== Yersinia pestis Glycine dehydrogenase (decarboxylating) (gcvP) [Q8ZHI8] ==

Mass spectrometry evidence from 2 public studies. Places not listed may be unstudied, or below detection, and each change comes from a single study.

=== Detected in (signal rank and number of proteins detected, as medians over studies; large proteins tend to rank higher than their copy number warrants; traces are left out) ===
• flea proventriculus (Yersinia pestis with Xenopsylla cheopis): rank 200 of 1300 (1 study)
• cultured cells: rank 430 of 1600 (1 study)

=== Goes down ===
• hdfR deletion vs wild type, grown at 21 °C [Yersinia pestis KIM10+ grown in LB broth at 21 °C to mid-exponential phase]: 1.8-fold (n=5)
• hdfR deletion vs wild type, grown at 37 °C [Yersinia pestis KIM10+ grown in LB broth at 37 °C to mid-exponential phase]: 2.7-fold (n=5)